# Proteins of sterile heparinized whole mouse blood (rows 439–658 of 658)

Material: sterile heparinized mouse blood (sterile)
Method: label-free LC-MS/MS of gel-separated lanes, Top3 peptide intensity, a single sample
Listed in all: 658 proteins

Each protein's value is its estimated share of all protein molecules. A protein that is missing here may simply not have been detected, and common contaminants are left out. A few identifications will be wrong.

Sdsl: 6.5 ppm; Adipoq: 6.4 ppm; Cops3: 6.4 ppm; Eif3b: 6.3 ppm; Cops4: 6.1 ppm; Nars1: 6 ppm; Cul1: 6 ppm; Gsta4: 6 ppm; Nif3l1: 6 ppm; Nap1l4: 5.8 ppm; Tubb4a: 5.7 ppm; Uchl5: 5.7 ppm; Cars1: 5.7 ppm; Glrx: 5.7 ppm; Ahsa1: 5.6 ppm; Xpo1: 5.5 ppm; Atp2b4: 5.5 ppm; Snx15: 5.5 ppm; Dpp3: 5.5 ppm; Psmf1: 5.5 ppm; Eef1g: 5.4 ppm; Dnajb1: 5.4 ppm; Serpinf1: 5.4 ppm; Gspt1: 5.4 ppm; Actr2: 5.4 ppm; Ube2d3: 5.3 ppm; Nt5c2: 5.3 ppm; Hsp90ab1: 5.2 ppm; Cct6a: 5.1 ppm; H1-4: 5.1 ppm.
Ap1b1: 5.1 ppm; Atp5f1a: 5 ppm; Rab1a: 5 ppm; Ecm1: 5 ppm; Canx: 5 ppm; Pdia3: 4.9 ppm; Ist1: 4.9 ppm; Carm1: 4.9 ppm; Cpb2: 4.9 ppm; Psme3: 4.8 ppm; Adissp: 4.8 ppm; Zyx: 4.8 ppm; Otub1: 4.8 ppm; Ppa1: 4.7 ppm; Fis1: 4.7 ppm; Ipo7: 4.6 ppm; Fabp5: 4.6 ppm; Ppp6c: 4.6 ppm; Aldh16a1: 4.6 ppm; Tubb2a: 4.6 ppm; Man2c1: 4.6 ppm; Cyb5r3: 4.5 ppm; Itgb1: 4.5 ppm; Pura: 4.5 ppm; Gtpbp1: 4.4 ppm; Yod1: 4.4 ppm; Naprt: 4.4 ppm; Abracl: 4.4 ppm; Dsp: 4.3 ppm; Cul3: 4.2 ppm.
Ywhaq: 4.2 ppm; Abcb6: 4.2 ppm; Atp1a1: 4.2 ppm; Rida: 4.1 ppm; Abcg2: 4 ppm; C2: 4 ppm; Bin2: 4 ppm; Fbxo7: 4 ppm; Ppp2ca: 4 ppm; Hk1: 4 ppm; Alox12: 3.9 ppm; Glul: 3.9 ppm; Ppid: 3.9 ppm; Eif1ax: 3.9 ppm; Csf1r: 3.8 ppm; Eps15: 3.8 ppm; Gp1bb: 3.8 ppm; Capg: 3.8 ppm; Atp6v1b2: 3.8 ppm; Mapre1: 3.7 ppm; Capzb: 3.7 ppm; P01750 (Ig heavy chain V region 102): 3.6 ppm; Prkaca: 3.6 ppm; Ywhah: 3.6 ppm; Usp9x: 3.6 ppm; P01791 (Ig heavy chain V region HPCM6): 3.6 ppm; Eif6: 3.6 ppm; Cops6: 3.5 ppm; Rtn4: 3.4 ppm; Gstm5: 3.4 ppm.
Cops8: 3.4 ppm; Q9CX63 (Protein IL-40): 3.4 ppm; Eif3j2: 3.3 ppm; Rps3: 3.3 ppm; P01797 (Ig heavy chain V-III region U61): 3.3 ppm; Wdr77: 3.3 ppm; Ciapin1: 3.3 ppm; Rps18: 3.2 ppm; Cfp: 3.2 ppm; Ptpn11: 3.2 ppm; Pfkl: 3.2 ppm; Dnajb4: 3.2 ppm; Abce1: 3.1 ppm; Tsn: 3.1 ppm; Got1: 3.1 ppm; Aldh2: 3.1 ppm; Rab5a: 3.1 ppm; C1s1: 3 ppm; Cops5: 3 ppm; Rab10: 3 ppm; Kpna3: 3 ppm; Nptn: 3 ppm; Cast: 3 ppm; Ubr4: 2.9 ppm; Tcn2: 2.9 ppm; Prep: 2.8 ppm; Plaa: 2.8 ppm; Hnrnpf: 2.7 ppm; Afmid: 2.7 ppm; Cpne1: 2.7 ppm.
Rpl22: 2.6 ppm; Xpnpep1: 2.6 ppm; Ilk: 2.6 ppm; Rangap1: 2.6 ppm; Bag6: 2.6 ppm; Rnh1: 2.6 ppm; Hdhd2: 2.6 ppm; Mug2: 2.6 ppm; Metap2: 2.6 ppm; Hnrnph1: 2.5 ppm; Stat5b: 2.5 ppm; Pgm2: 2.5 ppm; Jup: 2.4 ppm; Gmppb: 2.4 ppm; Pabpc1: 2.4 ppm; Clic4: 2.3 ppm; Rps19: 2.3 ppm; Proz: 2.2 ppm; Ppp1cc: 2.2 ppm; Galk1: 2.2 ppm; Ecpas: 2.2 ppm; Usp4: 2.2 ppm; Cul5: 2.1 ppm; Pgm2l1: 2.1 ppm; Pycard: 2.1 ppm; Steap3: 2.1 ppm; Aprt: 2.1 ppm; Txnrd1: 2.1 ppm; Spr: 2.1 ppm; Ap2a2: 2.1 ppm.
Prmt5: 2 ppm; Huwe1: 2 ppm; Sphk1: 2 ppm; Gnpda1: 1.9 ppm; Hsph1: 1.9 ppm; Kpna4: 1.9 ppm; Pros1: 1.9 ppm; Ncstn: 1.9 ppm; Atp6v1e1: 1.9 ppm; Dnaja2: 1.9 ppm; Prpsap2: 1.8 ppm; Cops2: 1.8 ppm; Rps4x: 1.8 ppm; Slfn14: 1.8 ppm; Wnk1: 1.8 ppm; Fcn1: 1.8 ppm; Tollip: 1.8 ppm; Ube2r2: 1.8 ppm; Vac14: 1.8 ppm; Actn4: 1.7 ppm; Pdia6: 1.7 ppm; Arrb1: 1.6 ppm; Nrdc: 1.6 ppm; Napa: 1.6 ppm; Serpinb10: 1.6 ppm; Ampd3: 1.6 ppm; Arpc2: 1.5 ppm; Gart: 1.5 ppm; Gss: 1.5 ppm; Vps13c: 1.5 ppm.
Atp2a3: 1.4 ppm; H2-L: 1.4 ppm; Mmrn1: 1.4 ppm; Nudt19: 1.4 ppm; P01630 (Ig kappa chain V-II region 7S34.1): 1.4 ppm; Eif4e: 1.4 ppm; Ermap: 1.3 ppm; Pip4k2a: 1.3 ppm; Wdr44: 1.3 ppm; Prkar1a: 1.3 ppm; Ppm1b: 1.3 ppm; Eif3a: 1.2 ppm; Vwf: 1.2 ppm; C1qa: 1.2 ppm; Vps13a: 1.2 ppm; Masp1: 1.2 ppm; Coro1c: 1.2 ppm; Sptbn1: 1.2 ppm; Eif2s3x: 1.1 ppm; Nploc4: 1.1 ppm; Vwa5a: 1.1 ppm; Etf1: 1 ppm; Cd5l: 1 ppm; Ngp: 1 ppm; Sptan1: 0.97 ppm; Lcp1: 0.94 ppm; Mtpn: 0.94 ppm; Esyt1: 0.9 ppm; P4hb: 0.87 ppm; Ptgr2: 0.78 ppm.
Tars1: 0.78 ppm; Hspa1l: 0.73 ppm; Ppp2r1b: 0.6 ppm; Uchl4: 0.54 ppm; H2az2: 0.5 ppm; Mvp: 0.48 ppm; Kcmf1: 0.45 ppm; Ywhag: 0.43 ppm; Ehbp1l1: 0.41 ppm; Rab11a: 0.37 ppm.